== faah-2 (Fatty Acid Amide Hydrolase homolog) in Caenorhabditis elegans ==

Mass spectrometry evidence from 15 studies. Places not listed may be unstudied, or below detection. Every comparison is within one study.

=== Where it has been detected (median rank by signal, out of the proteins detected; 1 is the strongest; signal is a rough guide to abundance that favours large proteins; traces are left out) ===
• intestine — rank 800 of 2100 (1 study)
• whole animal — rank 1900 of 5500 (2 studies, 1200 to 2500)
• whole body — rank 2500 of 5100 (3 studies, 1600 to 3200)
• young adult — rank 2900 of 5200 (2 studies, 2700 to 3100)
• whole organism — rank 3400 of 4900 (3 studies, 390 to 3400)

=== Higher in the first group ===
• adult day 10 vs adult day 5 [single whole adult Caenorhabditis elegans worms]: 1.9× (n=10)
• L3 larvae (exiting dauer) vs dauer larvae [whole daf-2(e1370) mutant Caenorhabditis elegans larvae]: quantified only in L3 larva (n=3)
• day 6 vs day 0, wild type [insoluble protein aggregates from Caenorhabditis elegans]: 1.6× (n=3)

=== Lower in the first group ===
• UV-B (60 mJ/cm2, 6 h) vs mock treatment [whole L1 larvae of Caenorhabditis elegans lin-52(n771) mutants]: 1.5× (n=5)
• adult day 12 vs adult day 2, both control RNAi [whole adult Caenorhabditis elegans worms fed E. coli HT115]: 1.6× (n=5)

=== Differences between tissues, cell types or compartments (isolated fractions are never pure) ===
• gonad vs intestine, single-worm tissue [Caenorhabditis elegans]: quantified only in intestine, 1 worm (n=6)
• gonad vs intestine [Caenorhabditis elegans]: quantified only in intestine (n=3)